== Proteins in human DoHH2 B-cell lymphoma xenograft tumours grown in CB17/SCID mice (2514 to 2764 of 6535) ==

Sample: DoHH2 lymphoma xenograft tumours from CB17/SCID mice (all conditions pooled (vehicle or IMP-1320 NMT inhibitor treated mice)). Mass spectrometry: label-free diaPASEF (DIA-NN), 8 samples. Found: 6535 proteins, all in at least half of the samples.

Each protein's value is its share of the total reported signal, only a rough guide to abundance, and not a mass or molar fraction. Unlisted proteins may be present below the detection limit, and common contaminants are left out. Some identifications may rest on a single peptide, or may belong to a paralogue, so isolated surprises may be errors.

Symbol	Protein	Amount (ppm)	Found in
BAG1	BAG family molecular chaperone regulator 1	39	8/8
CLP1	Polyribonucleotide 5'-hydroxyl-kinase Clp1	39	8/8
NDUFA2	NADH dehydrogenase [ubiquinone] 1 alpha subcomplex subunit 2	39	8/8
TBCD	Tubulin-specific chaperone D	39	8/8
PRELP	Prolargin	39	8/8
MORF4L1	Mortality factor 4-like protein 1	39	8/8
CNOT3	CCR4-NOT transcription complex subunit 3	39	8/8
STAU1	Double-stranded RNA-binding protein Staufen homolog 1	39	8/8
S100A10	Protein S100-A10	39	8/8
TSTD1	Thiosulfate:glutathione sulfurtransferase	39	8/8
ABCF3	ATP-binding cassette sub-family F member 3	39	8/8
PUDP	Pseudouridine-5'-phosphatase	39	8/8
ISCU	Iron-sulfur cluster assembly enzyme ISCU	39	8/8
VAPB	Vesicle-associated membrane protein-associated protein B/C	39	8/8
SNX29P2	Putative protein SNX29P2	39	8/8
PRKAA1/PRKAA2	5'-AMP-activated protein kinase catalytic subunit alpha-1	39	8/8
CPT2	Carnitine O-palmitoyltransferase 2, mitochondrial	39	8/8
ISG15	Ubiquitin-like protein ISG15	39	8/8
PDCD6	Programmed cell death protein 6	39	8/8
RPN2	Dolichyl-diphosphooligosaccharide--protein glycosyltransferase subunit 2	39	8/8
TIMM44	Mitochondrial import inner membrane translocase subunit TIM44	39	8/8
OSBP	Oxysterol-binding protein 1	39	8/8
PPP6R1	Serine/threonine-protein phosphatase 6 regulatory subunit 1	39	8/8
PNO1	RNA-binding protein PNO1	39	8/8
PEF1	Peflin	39	8/8
MBNL1/MBNL2	Muscleblind-like protein 1	39	8/8
XPNPEP3	Xaa-Pro aminopeptidase 3	39	8/8
STAM2/STAM	Signal transducing adapter molecule 2	39	8/8
CCZ1B/CCZ1	Vacuolar fusion protein CCZ1 homolog B	39	8/8
BABAM2	BRISC and BRCA1-A complex member 2	39	8/8
FSCN1	Fascin	38	8/8
LSM1	U6 snRNA-associated Sm-like protein LSm1	38	8/8
HDHD3	Haloacid dehalogenase-like hydrolase domain-containing protein 3	38	8/8
ERC1	ELKS/Rab6-interacting/CAST family member 1	38	8/8
ALDH1A1	Aldehyde dehydrogenase 1A1	38	8/8
APAF1	Apoptotic protease-activating factor 1	38	8/8
UBR4	E3 ubiquitin-protein ligase UBR4	38	8/8
NOP56	Nucleolar protein 56	38	8/8
MYBPH	Myosin-binding protein H	38	7/8
ARMH3	Armadillo-like helical domain-containing protein 3	38	8/8
DPH5	Diphthine methyl ester synthase	38	8/8
CHEK1	Serine/threonine-protein kinase Chk1	38	8/8
KCTD10	BTB/POZ domain-containing adapter for CUL3-mediated RhoA degradation protein 3	38	8/8
CPSF2	Cleavage and polyadenylation specificity factor subunit 2	38	8/8
C15orf40	UPF0235 protein C15orf40	38	8/8
SFXN1	Sideroflexin-1	38	8/8
USP15/USP11/USP4	Ubiquitin carboxyl-terminal hydrolase 15	38	8/8
SRP68	Signal recognition particle subunit SRP68	38	8/8
LRWD1	Leucine-rich repeat and WD repeat-containing protein 1	38	8/8
CAAP1	Caspase activity and apoptosis inhibitor 1	38	8/8
DOHH	Deoxyhypusine hydroxylase	38	8/8
ARAF/RAF1/BRAF	Serine/threonine-protein kinase A-Raf	38	8/8
AHCYL2	Adenosylhomocysteinase 3	38	8/8
RCN1	Reticulocalbin-1	38	8/8
MRPL55	Large ribosomal subunit protein mL55	38	8/8
TNPO1	Transportin-1	38	8/8
MYCBP	c-Myc-binding protein	38	8/8
GIGYF2	GRB10-interacting GYF protein 2	38	8/8
NUCB2	Nucleobindin-2	38	8/8
UCKL1	Uridine-cytidine kinase-like 1	38	8/8
DPP7	Dipeptidyl peptidase 2	38	8/8
NEDD1	Protein NEDD1	38	8/8
POP7	Ribonuclease P protein subunit p20	38	8/8
INCENP	Inner centromere protein	38	8/8
ALAD	Delta-aminolevulinic acid dehydratase	37	8/8
COX7C	Cytochrome c oxidase subunit 7C, mitochondrial	37	8/8
MOB2	MOB kinase activator 2	37	8/8
PTTG1/PTTG2	Securin	37	8/8
AP1S2	AP-1 complex subunit sigma-2	37	8/8
DLGAP5	Disks large-associated protein 5	37	8/8
CDK4	Cyclin-dependent kinase 4	37	8/8
PML	Protein PML	37	8/8
CNOT6L/CNOT6	CCR4-NOT transcription complex subunit 6-like	37	8/8
AAGAB	Alpha- and gamma-adaptin-binding protein p34	37	8/8
RBM42	RNA-binding protein 42	37	8/8
GAR1	H/ACA ribonucleoprotein complex subunit 1	37	8/8
NCAPD2	Condensin complex subunit 1	37	8/8
SZRD1	SUZ RNA-binding domain-containing	37	8/8
PTGES2	Prostaglandin E synthase 2	37	8/8
FXR2	RNA-binding protein FXR2	37	8/8
TGM2	Protein-glutamine gamma-glutamyltransferase 2	37	8/8
SNAP29	Synaptosomal-associated protein 29	37	8/8
RANGRF	Ran guanine nucleotide release factor	37	8/8
TBC1D5	TBC1 domain family member 5	37	8/8
FAM50A/FAM50B	Protein FAM50A	37	8/8
SERPINF2	Alpha-2-antiplasmin	37	8/8
NDUFB10	NADH dehydrogenase [ubiquinone] 1 beta subcomplex subunit 10	37	8/8
CASP7	Caspase-7	37	8/8
DHX30	ATP-dependent RNA helicase DHX30	37	8/8
RAB8B	Ras-related protein Rab-8B	37	8/8
MRPS34	Small ribosomal subunit protein mS34	37	8/8
GEMIN6	Gem-associated protein 6	37	8/8
TFAM	Transcription factor A, mitochondrial	37	8/8
PRCC	Proline-rich protein PRCC	37	8/8
UBE2J1	Ubiquitin-conjugating enzyme E2 J1	37	8/8
NDE1/NDEL1	Nuclear distribution protein nudE homolog 1	37	8/8
PLS3	Plastin-3	37	8/8
NAT1	Arylamine N-acetyltransferase 1	37	8/8
SPAG9	C-Jun-amino-terminal kinase-interacting protein 4	36	8/8
LIG3	DNA ligase 3	36	8/8
CCDC12	Coiled-coil domain-containing protein 12	36	8/8
IFI35	Interferon-induced 35 kDa protein	36	8/8
EARS2	Nondiscriminating glutamyl-tRNA synthetase EARS2, mitochondrial	36	8/8
LSM14B	Protein LSM14 homolog B	36	8/8
NFU1	NFU1 iron-sulfur cluster scaffold homolog, mitochondrial	36	8/8
MYO18A	Unconventional myosin-XVIIIa	36	8/8
IBA57	Iron-sulfur cluster assembly factor IBA57, mitochondrial	36	8/8
BIN1	Myc box-dependent-interacting protein 1	36	8/8
MRPL57	Large ribosomal subunit protein mL63	36	8/8
ZC3H14	Zinc finger CCCH domain-containing protein 14	36	8/8
SDE2	Splicing regulator SDE2	36	8/8
PRKAG1	5'-AMP-activated protein kinase subunit gamma-1	36	8/8
AIDA	Axin interactor, dorsalization-associated protein	36	8/8
ALDH1L2	Mitochondrial 10-formyltetrahydrofolate dehydrogenase	36	6/8
NPL	N-acetylneuraminate lyase	36	8/8
ZNHIT6	Box C/D snoRNA protein 1	36	8/8
RPS6KB1	Ribosomal protein S6 kinase beta-1	36	8/8
NIPSNAP1	Protein NipSnap homolog 1	36	8/8
MIPEP	Mitochondrial intermediate peptidase	36	8/8
CALCOCO2	Calcium-binding and coiled-coil domain-containing protein 2	36	8/8
ITGB1	Integrin beta-1	36	8/8
CHAF1B	Chromatin assembly factor 1 subunit B	36	8/8
STAG2	Cohesin subunit SA-2	36	8/8
DCTN1	Dynactin subunit 1	36	8/8
MT-CO1	Cytochrome c oxidase subunit 1	36	8/8
RNASET2	Ribonuclease T2	36	8/8
WASH6P/WASH3P/WASH2P	WAS protein family homolog 6	36	8/8
TNIP1	TNFAIP3-interacting protein 1	36	8/8
TMLHE	Trimethyllysine dioxygenase, mitochondrial	36	8/8
COL1A2	Collagen alpha-2(I) chain	36	8/8
CKAP5	Cytoskeleton-associated protein 5	36	8/8
BCLAF1	Bcl-2-associated transcription factor 1	36	8/8
UBR5	E3 ubiquitin-protein ligase UBR5	36	8/8
METTL21A	Protein N-lysine methyltransferase METTL21A	36	8/8
GSK3A	Glycogen synthase kinase-3 alpha	36	8/8
CAMK1/CAMK1D	Calcium/calmodulin-dependent protein kinase type 1	36	8/8
TBC1D13	TBC1 domain family member 13	36	8/8
ZNRD2	Protein ZNRD2	36	8/8
NCOA3	Nuclear receptor coactivator 3	36	8/8
SSR4	Translocon-associated protein subunit delta	36	8/8
UQCRQ	Cytochrome b-c1 complex subunit 8	36	8/8
DCAF12	DDB1- and CUL4-associated factor 12	36	8/8
D2HGDH	D-2-hydroxyglutarate dehydrogenase, mitochondrial	36	8/8
EIF5B	Eukaryotic translation initiation factor 5B	36	8/8
GOLPH3L	Golgi phosphoprotein 3-like	36	8/8
RBFOX2/RBFOX1	RNA binding protein fox-1 homolog 2	36	8/8
LMAN2	Vesicular integral-membrane protein VIP36	36	8/8
TRAPPC5	Trafficking protein particle complex subunit 5	36	8/8
RNF181	E3 ubiquitin-protein ligase RNF181	36	8/8
SRPK1	SRSF protein kinase 1	35	8/8
FLYWCH2/FLYWCH1	FLYWCH family member 2	35	8/8
PRP4K	Serine/threonine-protein kinase PRP4 homolog	35	8/8
NT5DC3	5'-nucleotidase domain-containing protein 3	35	8/8
TSC22D1	TSC22 domain family protein 1	35	8/8
NDUFS7	NADH dehydrogenase [ubiquinone] iron-sulfur protein 7, mitochondrial	35	8/8
TRAPPC2L	Trafficking protein particle complex subunit 2-like protein	35	8/8
CBX5	Chromobox protein homolog 5	35	8/8
MRPL17	Large ribosomal subunit protein bL17m	35	8/8
PDXDC1	Pyridoxal-dependent decarboxylase domain-containing protein 1	35	8/8
PPP1R14B	Protein phosphatase 1 regulatory subunit 14B	35	8/8
ATXN2	Ataxin-2	35	8/8
RGCC	Regulator of cell cycle RGCC	35	8/8
PPP1R12A	Protein phosphatase 1 regulatory subunit 12A	35	8/8
SCOC	Short coiled-coil protein	35	8/8
TRMT1L	tRNA (guanine(27)-N(2))-dimethyltransferase	35	8/8
DAD1	Dolichyl-diphosphooligosaccharide--protein glycosyltransferase subunit DAD1	35	8/8
FAM120A	Constitutive coactivator of PPAR-gamma-like protein 1	35	8/8
NFS1	Cysteine desulfurase	35	8/8
SUPT6H	Transcription elongation factor SPT6	35	8/8
GOLPH3	Golgi phosphoprotein 3	35	8/8
GALK2	N-acetylgalactosamine kinase	35	8/8
AURKB	Aurora kinase B	35	8/8
ELP5	Elongator complex protein 5	35	8/8
RPE	Ribulose-phosphate 3-epimerase	35	8/8
DHX38	Pre-mRNA-splicing factor ATP-dependent RNA helicase PRP16	35	8/8
ICAM1	Intercellular adhesion molecule 1	35	8/8
ISCA2	Iron-sulfur cluster assembly 2 homolog, mitochondrial	35	8/8
RAMAC	RNA guanine-N7 methyltransferase activating subunit	35	8/8
PTPN2	Tyrosine-protein phosphatase non-receptor type 2	35	8/8
NDRG2	Protein NDRG2	35	8/8
NNT	NAD(P) transhydrogenase, mitochondrial	34	8/8
EIF2B3	Translation initiation factor eIF2B subunit gamma	34	8/8
RIF1	Telomere-associated protein RIF1	34	8/8
ERI3	ERI1 exoribonuclease 3	34	8/8
UBE2R2	Ubiquitin-conjugating enzyme E2 R2	34	8/8
PUM2	Pumilio homolog 2	34	8/8
MAP4K4	Mitogen-activated protein kinase kinase kinase kinase 4	34	8/8
CCDC50	Coiled-coil domain-containing protein 50	34	8/8
INTS9	Integrator complex subunit 9	34	8/8
AKR1B15	Aldo-keto reductase family 1 member B15	34	8/8
STUB1	E3 ubiquitin-protein ligase CHIP	34	8/8
TRMT11	tRNA (guanine(10)-N(2))-methyltransferase TRMT11	34	8/8
ZNF143	Zinc finger protein 143	34	8/8
MRPL10	Large ribosomal subunit protein uL10m	34	8/8
GMDS	GDP-mannose 4,6 dehydratase	34	8/8
RFK	Riboflavin kinase	34	8/8
ATXN3	Ataxin-3	34	8/8
WIPI2	WD repeat domain phosphoinositide-interacting protein 2	34	8/8
MCEE	Methylmalonyl-CoA epimerase, mitochondrial	34	8/8
EMD	Emerin	34	8/8
CTU2	Cytoplasmic tRNA 2-thiolation protein 2	34	8/8
MYLK	Myosin light chain kinase, smooth muscle	34	8/8
PARG	Poly(ADP-ribose) glycohydrolase	34	8/8
OCIAD1	OCIA domain-containing protein 1	34	8/8
RBM5	RNA-binding protein 5	34	8/8
C5orf22	UPF0489 protein C5orf22	34	8/8
MKLN1	Muskelin	34	8/8
SUDS3	Sin3 histone deacetylase corepressor complex component SDS3	34	8/8
SNX29/SNX29P2	Sorting nexin-29	34	8/8
HSPA13	Heat shock 70 kDa protein 13	34	8/8
INO80C	INO80 complex subunit C	34	8/8
TASOR	Protein TASOR	34	8/8
WDR76	WD repeat-containing protein 76	34	8/8
IRGQ	Immunity-related GTPase family Q protein	34	8/8
GET4	Golgi to ER traffic protein 4 homolog	34	8/8
CRYZL1	Quinone oxidoreductase-like protein 1	34	8/8
MEA1	Male-enhanced antigen 1	34	8/8
THOC7	THO complex subunit 7	34	8/8
HIGD1A	HIG1 domain family member 1A, mitochondrial	34	8/8
NGLY1	Peptide-N(4)-(N-acetyl-beta-glucosaminyl)asparagine amidase	34	8/8
SLC25A11	Mitochondrial 2-oxoglutarate/malate carrier protein	34	8/8
PEPD	Xaa-Pro dipeptidase	34	8/8
PRMT6	Protein arginine N-methyltransferase 6	34	8/8
RIOX2	Ribosomal oxygenase 2	34	8/8
MRPL28	Large ribosomal subunit protein bL28m	34	8/8
NUDT15	Nucleotide triphosphate diphosphatase NUDT15	34	8/8
CIT	Citron Rho-interacting kinase	34	8/8
STK17B	Serine/threonine-protein kinase 17B	34	8/8
MAPK9	Mitogen-activated protein kinase 9	34	8/8
UNC119B	Protein unc-119 homolog B	34	8/8
TTC5	Tetratricopeptide repeat protein 5	34	8/8
ZYG11B	Protein zyg-11 homolog B	34	8/8
ABI3	ABI gene family member 3	34	8/8
CD47	Leukocyte surface antigen CD47	34	8/8
C12orf57	Protein C10	33	8/8
HAGH	Hydroxyacylglutathione hydrolase, mitochondrial	33	8/8
NMI	N-myc-interactor	33	8/8
PLEK	Pleckstrin	33	8/8
NR2C2AP	Nuclear receptor 2C2-associated protein	33	8/8
PPIL2	RING-type E3 ubiquitin-protein ligase PPIL2	33	8/8
NUDT16L1	Tudor-interacting repair regulator protein	33	8/8
PPIP5K2	Inositol hexakisphosphate and diphosphoinositol-pentakisphosphate kinase 2	33	8/8
FLI1	Friend leukemia integration 1 transcription factor	33	8/8
NDUFA13	NADH dehydrogenase [ubiquinone] 1 alpha subcomplex subunit 13	33	8/8
SRSF11	Serine/arginine-rich splicing factor 11	33	8/8
STOML2	Stomatin-like protein 2, mitochondrial	33	8/8
MTMR6	Phosphatidylinositol-3,5-bisphosphate 3-phosphatase MTMR6	33	8/8
ATXN7L3B	Ataxin-7-like protein 3B	33	8/8
NDUFA8	NADH dehydrogenase [ubiquinone] 1 alpha subcomplex subunit 8	33	8/8
NSMCE2	E3 SUMO-protein ligase NSE2	33	8/8
MTMR14	Phosphatidylinositol-3,5-bisphosphate 3-phosphatase MTMR14	33	8/8